## Pyridoxal 5'-phosphate synthase (APZ42_032142) in Daphnia magna [A0A164M732]

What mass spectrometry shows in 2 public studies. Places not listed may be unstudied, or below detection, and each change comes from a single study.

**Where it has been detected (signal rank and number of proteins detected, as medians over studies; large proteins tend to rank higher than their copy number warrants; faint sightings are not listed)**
gut — #1800 of 5000 (1 study)
whole organism — #1400 of 2300 (1 study)
whole body — #2300 of 4400 (1 study)